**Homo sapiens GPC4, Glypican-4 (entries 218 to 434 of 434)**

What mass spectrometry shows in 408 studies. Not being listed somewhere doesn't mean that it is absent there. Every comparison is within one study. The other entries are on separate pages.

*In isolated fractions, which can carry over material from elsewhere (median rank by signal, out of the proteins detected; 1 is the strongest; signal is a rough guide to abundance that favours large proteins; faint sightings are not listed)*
NCCIT cells, membranes: rank 530 of 3400 (1 study)
MM.1S cells, cell surface: rank 510 of 2900 (1 study)
HAP1 cells, mitochondria: rank 530 of 2700 (1 study)
glioblastoma cells, mitochondria-associated membranes: rank 890 of 7500 (1 study)
HEK293T cells, lysosomes: rank 530 of 2600 (1 study)
RL95-2 cells, extracellular vesicles: rank 420 of 1400 (1 study)
adipocytes, culture medium: rank 440 of 1600 (1 study)
ARPE-19 cells, late endosomes: rank 550 of 2400 (1 study)
HCT116 cells, mitochondria: rank 610 of 2700 (1 study)
RKO cells, culture medium: rank 570 of 2200 (1 study)
T128 cells, cell surface: rank 700 of 2800 (1 study)
pancreatic cancer cell lines, cell surface: rank 820 of 3600 (1 study)
KM12L4a cells, culture medium: rank 770 of 2700 (1 study)
bronchial epithelial cells, mucus: rank 970 of 4000 (1 study)
HEK293 cells, mitochondria: rank 950 of 3400 (1 study)
induced pluripotent stem cells, mitochondria-enriched membranes: rank 940 of 3300 (1 study)
HEK293 cells, chromatin: rank 1200 of 4500 (1 study)

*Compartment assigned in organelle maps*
plasma membrane: Flp-In 293 cells, HEK293 cells
endoplasmic reticulum, including peroxisome (UniProt gives cell membrane and secreted): NCI-H322 cells, U251 cells

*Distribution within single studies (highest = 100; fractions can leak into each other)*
biliary tract cancer cell lines 100, bone cancer cell lines 70, central nervous system cancer cell lines 34, urinary tract cancer cells 33, down to autonomic ganglia cancer cell lines 5
CAL-51 cells 100, HCC1143 cells 59, MCF7 cells 36, BT-20 cells 28, down to MDA-MB-157 cells 9
HCC1599 cells 100, SUM185PE cells 20, MDA-MB-453 cells 20, HCC2157 cells 20, down to BT-549 cells 11
induced pluripotent stem cells 100, embryoid bodies 36, foreskin fibroblasts 18
induced pluripotent stem cells 100, HT-29 cells 26, RKO cells 20
embryonic stem cells 100, embryoid bodies 68, foreskin fibroblasts 25
embryonic stem cells 100, embryoid bodies 34, foreskin fibroblasts 22
REH cells cell surface 100, RS4;11 cells cell surface 1
Kasumi-2 cells 100, REH cells 70, MHH-CALL-3 cells 62, Kasumi-10 cells 58, down to MOLT-14 cells 3
KYSE-270 cells 100, COR-L24 cells 88, SU.86.86 cells 6, TT cells 4
induced pluripotent stem cells 100, iPSC-derived endothelial cells 3
U2OS cells 100, HEK293T cells 48, HCT116 cells 31, RPE1 cells 6
SNU-182 cells 100, Hep3B cells 5, PLC/PRF/5 cells 3, HuH-6 cells 2, down to HuH-1 cells 1
SNU-182 cells 100, Hep3B cells 5, PLC/PRF/5 cells 3, Huh-6 cells 2, down to HuH-1 cells 1
GIN31 cells 100, astrocytes 26
GIN31 cells membranes 100, astrocytes membranes 23, GIN28 cells membranes 14, GIN8 cells membranes 13
KURAMOCHI cells 100, JHOC-5 cells 60, SK-OV-3 cells 52, A2780 cells 40, down to ES-2 cells 22
fractions of HEK293T cells: REEP5-positive ER membrane vesicles 100, microsomes 33, whole 18

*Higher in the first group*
albumin-depleted amniotic fluid from pregnant women | about 31-33 weeks vs about 20 weeks of gestation | 1.3-fold (n=7)
extracellular vesicles isolated from human amniotic fluid | term vs second trimester gestation | 3.6-fold (n=6)
human bone marrow-derived mesenchymal stromal cells expanded in culture | adipogenic differentiation (14 days) vs undifferentiated | 5.8-fold (n=5)
surgically resected breast tissue from patients with triple-negative breast cancer | triple-negative breast tumor vs matched adjacent non-tumor tissue | 2.4-fold (n=9)
human Daoy medulloblastoma cells | LIN28B siRNA vs non-targeting control siRNA | 1.5-fold (n=3)
normal human dermal fibroblasts cultured in vitro | conversion into adipocyte-like cells vs non-converted fibroblasts | 5.7-fold (n=6)
conditioned medium of human DiFi colorectal cancer cells | 3D bioreactor vs 2D plate culture, exomeres | quantified only in Exomere 3D (n=3)
conditioned medium of human DiFi colorectal cancer cells | 3D bioreactor vs 2D plate culture, supermeres | quantified only in Supermere 3D (n=3)
human gingival fibroblasts cultured in vitro | HSV-1 infection 36 h vs 0 h | 3-fold (n=3)
human gingival fibroblasts cultured in vitro | HSV-1 infection 48 h vs 0 h | 2.8-fold (n=3)
human gingival fibroblasts cultured in vitro | HSV-1 infection 72 h vs 0 h | 2.6-fold (n=3)
conditioned medium of patient-derived human glioblastoma cell lines MGG4, MGG6 and MGG8 | differentiated glioma cells vs glioma stem-like cells | quantified only in differentiated cells (n=3)
human Hap1 cells | chloroquine vs untreated | 3.5-fold (n=2)
human Hap1 cells | chloroquine vs untreated, both DDI2 knockout | 3.2-fold (n=2)
human HCC827 lung adenocarcinoma cells | gefitinib-resistant HCC827/GR vs parental HCC827 | quantified only in GR resistant (n=3)
human HEK293 cells | MRPS27 knockout vs wild type | 2.4-fold (n=4)
human HEK293 cells | MRPS31 knockout vs wild type | 1.5-fold (n=4)
human HEK293 cells | AOX expression in COX6B1 knockout vs COX6B1 knockout | 1.7-fold (n=3)
extracellular vesicles from human HEK-293T cells | TSPAN2 overexpression vs CD63 overexpression | 1.7-fold (n=3)
human HEK293T cells | cPDS vs untreated | 2-fold (n=5)
lysosomes purified from human HEK293T cells | LYSET knockout vs wild type | 2.5-fold (n=3)
day-12 induced neurons derived from human H9 embryonic stem cells | ATG12 knockout vs wild type | 1.7-fold (n=3)
day-12 induced neurons derived from human H9 embryonic stem cells | Torin vs untreated, in quintuple ER-phagy receptor knockout | 1.4-fold (n=3)
human induced pluripotent stem cells 201B7 vs human dermal fibroblasts HDF1388 in culture | iPSC 201B7 vs parental dermal fibroblasts | 23-fold (n=3)
human Ff-I01 iPSCs differentiated into hepatocyte-like cells in 2D culture | day 4 of differentiation vs day 0 iPSCs | 8.9-fold (n=2)
human Ff-I01 iPSCs differentiated into hepatocyte-like cells in 2D culture | day 7 of differentiation vs day 0 iPSCs | 5.4-fold (n=3)
human Ff-I01 iPSCs differentiated into hepatocyte-like cells in 2D culture | day 9 of differentiation vs day 0 iPSCs | 2.7-fold (n=3)
kidney organoids differentiated from human induced pluripotent stem cells | day 34 vs day 22 of differentiation | 2.6-fold (n=3)
culture medium of human kidney PDGFRβ+ mesenchymal cells | TGF-β1 (72 h) vs untreated | 1.5-fold (n=3)
immortalized human KM155C25 skeletal muscle satellite cells | differentiation day 1 (24 h) vs proliferating myoblasts (day -1) | 1.5-fold (n=3)
immortalized human KM155C25 skeletal muscle satellite cells | differentiation day 2 (48 h) vs proliferating myoblasts (day -1) | 2.4-fold (n=3)
immortalized human KM155C25 skeletal muscle satellite cells | differentiation day 3 (72 h) vs proliferating myoblasts (day -1) | 3.7-fold (n=3)
immortalized human KM155C25 skeletal muscle satellite cells | differentiation day 4 (96 h) vs proliferating myoblasts (day -1) | 4.2-fold (n=3)
human MCF7 breast cancer cells | long-term estrogen-deprived (LTED) vs parental, both serum-starved and unstimulated | 2.1-fold (n=3)
human MCF7 breast cancer cells | long-term estrogen-deprived (LTED) cells in their own estrogen-free medium vs parental cells in normal medium | 3.1-fold (n=3)
human MCF7 breast cancer cells | long-term estrogen deprivation vs parental regular medium | 2.6-fold (n=3)
monocyte-derived myeloid cells from healthy human blood donors | CAF-induced MDSC vs immature dendritic cells | 17-fold (n=3)
human OCI-Ly18 diffuse large B cell lymphoma cells | EZH2 inhibitor vs DMSO | 2.4-fold (n=4)
human OCI-Ly18 diffuse large B cell lymphoma cells | DOT1L inhibitor plus EZH2 inhibitor vs DMSO | 1.9-fold (n=4)
human OCI-Ly8 diffuse large B cell lymphoma cells | EZH2 inhibitor vs DMSO | quantified only in EZH2 inhibitor (n=4)
human OCI-Ly8 diffuse large B cell lymphoma cells | DOT1L inhibitor plus EZH2 inhibitor vs DMSO | quantified only in Combination (n=4)
human OVCAR3 ovarian cancer cells | wheldone (1 µM, 24 h) vs DMSO | 1.6-fold (n=3)
neurons differentiated from human pluripotent stem cells | fragile X syndrome vs control | 1.7-fold (n=4)
human ReNcell neural stem cells differentiated into neurons | day 3 vs day 0 of neuronal induction, 2D culture | 2.1-fold (n=2)
human ReNcell neural stem cells differentiated into neurons | day 8 vs day 0 of neuronal induction, 2D culture | 1.8-fold (n=2)
human ReNcell neural stem cells differentiated into neurons | day 8 vs day 0 of neuronal induction, 3D culture | 1.7-fold (n=2)
human ReNcell neural stem cells differentiated into neurons | day 18 vs day 0 of neuronal induction, 3D culture | 1.7-fold (n=2)
human RKO colon carcinoma cells | vemurafenib-resistant vs vemurafenib-sensitive parental cells | 1.5-fold (n=7)
human SH-SY5Y neuroblastoma cells | FT671 vs DMSO, undifferentiated | quantified only in Undiff FT671 (n=3)
culture supernatant of human THP-1 cells | TNF plus cycloheximide (4 h) vs before treatment | 3.6-fold (n=4)
PMA-differentiated human THP-1 macrophages vs human THP-1 cells | PMA-differentiated M0 macrophages vs undifferentiated THP-1 monocytes | 7.4-fold (n=3)
chromatin fraction of human U2OS cells | H2O2 (60 min) vs untreated | 2.2-fold (n=4)
human WI-38 fibroblast cells | aging vs control | 2.9-fold

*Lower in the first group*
human A431 epidermoid carcinoma cells | gefitinib (48 h) vs untreated, both with control siRNA | 3.1-fold (n=3)
brain organoids derived from human induced pluripotent stem cells | prototypic OROV BeAn infection vs mock | 1.5-fold (n=3)
human Calu-3 cells | SARS-CoV-2 infection (24 h) vs mock | 1.5-fold (n=3)
human cerebral organoids derived from stem cells | day 120 vs day 0 of differentiation | 1.4-fold (n=4)
10-week cortical organoids differentiated from human induced pluripotent stem cells vs human induced pluripotent stem cells (UCLiOO017-A-1 line) | cortical organoids (IDMA medium) vs undifferentiated iPSCs | 1.8-fold (n=3)
10-week cortical organoids differentiated from human induced pluripotent stem cells vs human induced pluripotent stem cells (UCLiOO017-A-1 line) | cortical organoids (BrainPhys medium) vs undifferentiated iPSCs | 4-fold (n=3)
cultured human cells | Toxoplasma gondii infection vs uninfected | quantified only in uninfected (n=6)
adipocytes differentiated in culture from stromal vascular fraction cells of human subcutaneous adipose tissue | rosiglitazone vs solvent control | 1.8-fold (n=7)
embryoid bodies differentiated from human hi12 iPSCs vs human hi12 induced pluripotent stem cells | embryoid bodies vs iPSCs | 2.8-fold (n=3)
embryoid bodies differentiated from human H9 embryonic stem cells vs human H9 embryonic stem cells | embryoid body differentiation vs undifferentiated stem cells | 1.4-fold (n=3)
embryoid bodies differentiated from human HS980 embryonic stem cells vs human HS980 embryonic stem cells | embryoid body differentiation vs undifferentiated stem cells | 2.9-fold (n=3)
patient-derived GNS166 glioma stem cells cultured as adherent neural stem cell cultures | 5 µM FRB56 vs untreated | 1.5-fold (n=4)
human HAP1 cells | NUP58 hypomorphic mutant clones vs empty vector control, both early passage | 1.3-fold (n=3)
human HCT116 colorectal cancer cells | BRG1 knockout after 8 months vs early time point | 3.8-fold (n=2)
human HCT116 cells with auxin-inducible degron-tagged UPF1 | auxin-induced UPF1 depletion (18 h) vs DMSO | 1.6-fold (n=5)
human HCT116 cells with auxin-inducible degron-tagged UPF1 | auxin-induced UPF1 depletion (24 h) vs DMSO | 2.1-fold (n=4)
human HEK293 cells | BI03058451 (1 µM, 24 h) vs DMSO | 2.5-fold (n=3)
human HEK293 cells | cycloheximide (100 µg/ml, 24 h) vs DMSO | 2.5-fold (n=3)
human HEK293 cells | CC-885 (1 µM, 24 h) vs DMSO | 2.5-fold (n=3)
human HEK293 cells | COX6B1 knockout vs wild type | 2.5-fold (n=3)
human HEK293 cells | ATP5F1B knockout vs wild type | 1.6-fold (n=3)
human HEK293 cells | SDHA knockout vs control | 1.6-fold (n=3)
human HEK293 wild-type cells | hypoxia (1% O2, 1 week) vs normoxia (21% O2) | 2.9-fold (n=3)
human HEK cells with inducible His-tagged SPG7 | doxycycline-induced SPG7 E409Q vs uninduced (DMSO) | 1.6-fold (n=5)
human HEK293T cells | chronic heat stress 39 °C for 4 days vs 37 °C, Hsp90α knockout | 1.6-fold (n=3)
human HEK293T cells | NDUFS2 knockout vs wild type | 1.5-fold (n=3)
human HEK293T cells | MLN4924 vs DMSO in complete medium | 1.7-fold (n=4)
human Hep3B hepatoma cells with endogenous PNPLA3 (HiBiT-tagged) | PNPLA3-I148M vs wild-type PNPLA3, both treated with oleic acid for 16 h | 1.3-fold (n=8)
human induced pluripotent stem cells undergoing hepatogenic differentiation | day 12 of hepatogenic differentiation vs day 0 undifferentiated | 21-fold (n=4)
human induced pluripotent stem cells undergoing hepatogenic differentiation | day 12 of HC3X differentiation vs day 0 undifferentiated | 35-fold (n=4)
human induced pluripotent stem cells undergoing hepatogenic differentiation | day 20 of HC3X differentiation vs day 0 undifferentiated | 9-fold (n=4)
human HMC3 microglia cells | PLD3 knockout vs wild type | 3-fold (n=3)
induced hepatocytes differentiated from human iPSCs in culture vs human induced pluripotent stem cells | induced hepatocytes vs iPSCs, both control | 5.2-fold (n=5)
human hiPSC-derived Ngn2-induced neurons vs human hiPSCs | Ngn2-induced neurons (18 days) vs hiPSCs | 1.6-fold (n=2)
H9 human embryonic stem cells differentiating into induced neurons by NGN2 induction | day 1 vs day 0 of neuronal differentiation | 1.9-fold (n=2)
H9 human embryonic stem cells differentiating into induced neurons by NGN2 induction | day 2 vs day 0 of neuronal differentiation | 2.8-fold (n=2)
H9 human embryonic stem cells differentiating into induced neurons by NGN2 induction | day 4 vs day 0 of neuronal differentiation | 3.9-fold (n=2)
H9 human embryonic stem cells differentiating into induced neurons by NGN2 induction | day 6 vs day 0 of neuronal differentiation | 3.6-fold (n=2); this study has 3 more such comparisons
human iPSC-derived NGN2-induced glial-free excitatory neurons (igNeurons) differentiated from iPSCs | 9 days of differentiation vs undifferentiated iPSCs | 2.6-fold (n=3)
human iPSC-derived NGN2-induced glial-free excitatory neurons (igNeurons) differentiated from iPSCs | day 40 neurons vs undifferentiated iPSCs | quantified only in iPSC day 0 (n=3)
human iPSC-derived cells carrying doxycycline-inducible NGN2, cultured feeder-free | day 7 of neuronal induction vs undifferentiated iPSCs | 3.9-fold (n=3)
infrarenal abdominal aorta tissue from human adults | aneurysm tissue without thrombus vs control aorta | 3.8-fold (n=5)
small extracellular vesicles from the supernatant of human iPSC-derived astrocytes | JC polyomavirus infection (day 21) vs mock infection | 1.7-fold (n=4)
small extracellular vesicles from the supernatant of human iPSC-derived astrocytes | JC polyomavirus infection (day 28) vs mock infection | 2.2-fold (n=4)
small extracellular vesicles from the supernatant of human iPSC-derived astrocytes | TNFα and IL-1β stimulation (14 days) vs unstimulated | 3.9-fold (n=5)
human iPSC-derived endothelial cells vs human induced pluripotent stem cells | iPSC-derived endothelial cells (day 21) vs undifferentiated iPSCs | 32-fold (n=3)
human induced pluripotent stem cells differentiated into keratinocytes in culture | day 17 of differentiation vs day 0 | 30-fold (n=5)
macrophages differentiated from human induced pluripotent stem cells | IFNγ plus LPS (48 h) vs untreated | 6.3-fold (n=3)
human KOLF2.1J iPSCs differentiated into neurons in culture | day 3 of neuronal differentiation vs undifferentiated iPSCs | 3.5-fold (n=5)
human KOLF2.1J iPSCs differentiated into neurons in culture | day 7 of neuronal differentiation vs undifferentiated iPSCs | 1.9-fold (n=5)
human KOLF2.1J iPSCs differentiated into neurons in culture | day 10 of neuronal differentiation vs undifferentiated iPSCs | 4.5-fold (n=5)
human KOLF2.1J iPSCs differentiated into neurons in culture | day 14 of neuronal differentiation vs undifferentiated iPSCs | 4.9-fold (n=5); this study has 2 more such comparisons
human NGN3-inducible iPSC-derived neurons (NGN3m line) differentiated in culture | day 3 vs day 0 of doxycycline-induced NGN3 differentiation | 1.6-fold (n=3)
human NGN3-inducible iPSC-derived neurons (NGN3m line) differentiated in culture | day 5 vs day 0 of doxycycline-induced NGN3 differentiation | 1.9-fold (n=3)
human Ff-I01 iPSCs differentiated into hepatocyte-like cells in 2D culture | day 13 of differentiation vs day 0 iPSCs | 1.7-fold (n=3)
human Ff-I01 iPSCs differentiated into hepatocyte-like cells in 2D culture | day 17 of differentiation vs day 0 iPSCs | 4.9-fold (n=2)
human Ff-I01 iPSCs differentiated into hepatocyte-like cells in 2D culture | day 21 of differentiation vs day 0 iPSCs | 3.6-fold (n=3)
early-stage non-small cell lung cancer tumours | large cell carcinoma vs adenocarcinoma | 1.5-fold (n=22)
human MCF7 breast cancer cells | STARD7 shRNA knockdown vs control shRNA | 3-fold (n=3)
human MO3.13 oligodendroglial cell line | PMA vs untreated | 3-fold (n=3)
human monocyte-derived M1 macrophages (M-CSF differentiated, then LPS and IFN-γ for 2 days) | extracellular ORF8 (48 h) vs mock | 1.5-fold (n=3)
human iPSC-derived patterned motor neurons | differentiation time point 10 vs time point 1 | 3.3-fold (n=2)
conditioned medium of immortalized Duchenne muscular dystrophy human myotubes | TGFb1 (20 ng/ml, 5 h) vs untreated, both with control siRNA | 3.3-fold (n=3)
in vitro differentiated human SGBS adipocytes | 10 µM TCBPA vs DMSO (4 days) | 1.6-fold (n=4)
in vitro differentiated human SGBS adipocytes | 10 µM TCBPA vs DMSO (8 days) | 1.9-fold (n=4)
human SH-SY5Y neuroblastoma cells | differentiated vs undifferentiated, wild type | 10-fold (n=3)
vastus lateralis skeletal muscle of adult men | long-term endurance training vs untrained, in men | 1.3-fold (n=9)
human pluripotent stem cells differentiating into cerebral organoids | 4 days vs 0 min of differentiation | 1.9-fold (n=4)
human pluripotent stem cells differentiating into cerebral organoids | 8 days vs 0 min of differentiation | 1.4-fold (n=4)
human SW1222 colorectal cancer cells | hypoxia vs normoxia, both at pH 7.4 | 1.7-fold (n=3)
human SW1222 colorectal cancer cells | hypoxia vs normoxia, both at pH 6.4 | 1.9-fold (n=3)
human SW1222 colorectal cancer cells | acidic pH 6.4 vs pH 7.4, both in hypoxia | 2.3-fold (n=3)
intact dorsal forebrain-enriched telencephalic organoids grown from human H9 embryonic stem cells | day 90 vs day 60 | 1.6-fold (n=3)
human naive pluripotent stem cells differentiated in 2D culture toward trophectoderm | 2% DMSO vs N2B27 medium without DMSO | 3-fold
human U251 glioblastoma cells under continuous temozolomide treatment | temozolomide for 10 days vs untreated | 1.6-fold (n=5)
human U-2 OS osteosarcoma cells | 32 °C vs 37 °C in non-silencing control cells | quantified only in control 37 °C (n=4)
urine of adult people | CKD stage 3 vs healthy controls | 6.8-fold (n=6)
urine of adult people | CKD stage 5 vs healthy controls | 6.6-fold (n=6)
urine of people in living kidney transplantation | recipients 4 weeks after transplantation vs donors before transplantation | 1.6-fold (n=23)
tissue-engineered human veins | reconditioning with whole blood vs decellularized | 1.8-fold (n=15)

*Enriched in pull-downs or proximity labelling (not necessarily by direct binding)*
human cerebrospinal fluid peptides in the flow-through of mixed-mode anion exchange glycopeptide enrichment | nanoparticle set B enrichment vs no nanoparticles | quantified only in Nanoparticle B (n=2)
anti-FLAG pull-downs from human cells expressing FLAG-tagged constructs | RP11-433J24.5 microprotein pull-down vs FLAG control | quantified only in RP11-433J24.5 bait (n=3)
immunoprecipitates from human HCT116 colon carcinoma cells | anti-p62 immunoprecipitation vs IgG control, tetrasomy 5 cells with bafilomycin A1 | quantified only in 5/4 p62 BafA1 (n=4)
Sec61b pull-downs from human HEK293 cells | wild-type Sec61b pull-down vs control pull-down | quantified only in Sec61b WT (n=2)
Sec61b pull-downs from human HEK293 cells | wild-type Sec61b pull-down with ER stress-inducing drug vs control pull-down | quantified only in Sec61b WT + drug (n=2)
pull-downs from the nuclear fraction of DSP-crosslinked human HEK293-F cells | anti-CCT3 IP vs mock IgG IP, nuclear fraction | quantified only in nucleus CCT3 (n=4)
GlcNAz click-chemistry pull-downs from human HEK293T cells | GlcNAz labeling vs no GlcNAz | 17-fold (n=3)
human 293T cells | organic solvent extraction followed by Ti4+-IMAC capture vs total cell lysate | 20-fold (n=3)
immunoprecipitates from human HEK293T cells | anti-GFP vs anti-IgG pull-down, cells expressing mRFP-Q74 and GFP | quantified only in anti-GFP, Q74+GFP (n=3)
immunoprecipitates from human HEK293T cells | anti-GFP vs anti-IgG pull-down, cells expressing mRFP-Q74 and GFP-SPP | quantified only in anti-GFP, Q74+SPP (n=3)
anti-GFP pull-downs from human MCF-7 cells expressing doxycycline-induced GFP-tagged proteins | GFP-LC3B pull-down vs GFP-3xFLAG alone | quantified only in LC3B (n=4)
His6-tagged bait pull-downs on m-IMAC columns from human MCF-7 cell lysate | His6-Max pull-down vs His6-GFP control pull-down | 4.7-fold (n=3, technical repeats)
streptavidin pull-downs of newly synthesized extracellular matrix proteins from human NCI-H358 lung carcinoma cell tumoroids | Ac4GalNAz-labelled pull-down vs vehicle (DMSO) pull-down | 7.9-fold (n=4)
anti-mesothelin immunoprecipitates from human NOMO-1 acute myeloid leukemia cells | MSLN immunoprecipitation in wild-type vs MSLN knockout cells | 12-fold (n=5)
primary high-grade serous ovarian cancer cells derived from patient ascites and cultured ex vivo | 3D spheres enriched for cancer stem cells vs adherent 2D culture | 1.9-fold (n=10)
anti-FLAG pull-downs from human RCC4 cells | Flag-VHL pull-down vs control pull-down | 2-fold (n=3)
anti-JUN immunoprecipitates from nuclear extracts of human SAOS-2 cells | JUN IP in DMSO-treated cells vs JUN IP in JUN-knockout cells | quantified only in DMSO IP (n=4)
biotin-azide Neutravidin pull-downs of photo-crosslinked probe-labelled proteins from human SJSA-1 cells | OB-b3 probe (1 µM) vs null probe (20 µM) | quantified only in OB-b3 probe (n=4)

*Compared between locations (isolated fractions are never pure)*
Homo sapiens cultured cells | nucleus vs cytoplasm in mock-infected cells | 64-fold higher (n=4)
conditioned medium of human DiFi colorectal cancer cells | supermeres vs extracellular vesicle pellet, 3D culture | 5.8-fold higher (n=3)
Homo sapiens | fibroblasts vs embryonic stem cells | 7-fold lower (n=3)
Homo sapiens | fibroblasts vs iPSCs | 5.6-fold lower (n=3)
Homo sapiens | foreskin fibroblasts vs H9 embryonic stem cells | 3.8-fold lower (n=3)
Homo sapiens | foreskin fibroblasts vs HS980 embryonic stem cells | 4.4-fold lower (n=3)
Homo sapiens HEK293F cells | nuclear fraction vs cytoplasmic fraction | 3.8-fold higher (n=4)
human HEK293T cells expressing cleavable epitope-tagged REEP5 | microsomes vs cell lysate | 1.8-fold higher (n=3)
Homo sapiens | HT-29 cells vs iPSCs | 3.7-fold lower (n=3)
Homo sapiens | HUVECs vs iPSCs | quantified only in iPSC (n=3)
Homo sapiens | hiPS cells vs HEK293 cells, both carrying inducible KRAB-dCas9 | 95-fold higher (n=3)
Homo sapiens | KURAMOCHI vs OVSAHO cells | 3.2-fold higher (n=6)
Homo sapiens | KURAMOCHI vs NIHOVCAR3 cells | 3-fold higher (n=6)
Homo sapiens | KURAMOCHI vs CAOV3 cells | 3.4-fold higher (n=6)
human neural stem cells | nucleus vs whole cell input | 2.4-fold higher (n=4)
human neural stem cells | nucleus vs cytosol | 3.1-fold higher (n=4)
Homo sapiens | hSYN1::dTomato+ neurons vs SOX2::EGFP+ progenitors at day 40 | 1.8-fold lower (n=3)
Homo sapiens | hSYN1::dTomato+ neurons vs SOX2::EGFP+ progenitors at day 60 | 1.4-fold lower (n=3)
Homo sapiens | stroma vs tumor epithelium | 3.8-fold higher (n=15)
Homo sapiens | RKO cells vs iPSCs | 5-fold lower (n=3)
human SW480 colorectal cancer cells | small extracellular vesicles vs cell lysate | quantified only in SW480 sEV (n=3)
human SW480 colorectal cancer cells | large extracellular vesicles vs cell lysate | quantified only in SW480 lEV (n=3)

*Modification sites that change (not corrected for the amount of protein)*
K104 acetylation (O75487): human HAP1 cells | catalytically inactive HDAC2 transgene vs wild type | 1.8-fold lower (n=3)
K104 acetylation (O75487): human HAP1 cells | HDAC2 knockout with catalytically inactive HDAC2 vs wild type | 2.1-fold lower (n=3)
K147 acetylation (O75487): human HAP1 cells | catalytically inactive HDAC2 transgene vs wild type | 1.7-fold lower (n=3)
K147 acetylation (O75487): human HAP1 cells | HDAC2 knockout with catalytically inactive HDAC2 vs wild type | 2.3-fold lower (n=3)
K58 acetylation (O75487): human HAP1 cells | catalytically inactive HDAC2 transgene vs wild type | 1.8-fold lower (n=3)
K58 acetylation (O75487): human HAP1 cells | HDAC2 knockout with catalytically inactive HDAC2 vs wild type | 2-fold lower (n=3)
K74 acetylation (O75487): human HAP1 cells | HDAC2 knockout with catalytically inactive HDAC2 vs wild type | 1.6-fold lower (n=3)